## CELE_T02D1.8 DUF4440 domain-containing protein, Caenorhabditis elegans

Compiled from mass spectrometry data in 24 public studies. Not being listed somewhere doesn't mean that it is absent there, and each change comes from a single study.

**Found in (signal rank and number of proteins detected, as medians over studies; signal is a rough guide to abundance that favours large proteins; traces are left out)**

- whole body | #970 of 4900 (6 studies, 370 to 1500)
- young adult | #1100 of 4900 (3 studies, 540 to 2000)
- larva | #900 of 3300 (1 study)
- dauer larva | #940 of 3100 (1 study)
- whole organism | #1200 of 4100 (6 studies, 700 to 1700)
- whole animal | #1300 of 4700 (4 studies, 760 to 1500)
- gonad | #1200 of 2500 (1 study)
- intestine | #1200 of 2100 (1 study)
- adult worm | #1200 of 2100 (1 study)

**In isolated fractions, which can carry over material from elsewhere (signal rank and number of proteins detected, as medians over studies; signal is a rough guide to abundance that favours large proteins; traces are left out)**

- whole-animal lysate, soluble fraction | #740 of 4000 (1 study)

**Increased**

- daf-2(e1370) vs wild type, both at day 15 of adulthood [whole adult C. elegans worms]: 2.8x (n=4)

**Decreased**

- adult day 10 vs adult day 5 [single whole adult Caenorhabditis elegans worms]: 1.7x (n=10)
- day 6 vs day 0, wild type [insoluble protein aggregates from Caenorhabditis elegans]: quantified only in wt D0 (n=3)
- day 15 vs day 1 of adulthood, wild type [whole adult C. elegans worms]: 3.3x (n=4)
- adult day 12 vs adult day 2, both control RNAi [whole adult Caenorhabditis elegans worms fed E. coli HT115]: 1.6x (n=5)

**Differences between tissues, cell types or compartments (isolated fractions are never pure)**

- gonad vs intestine [Caenorhabditis elegans]: 5.5x higher (n=3)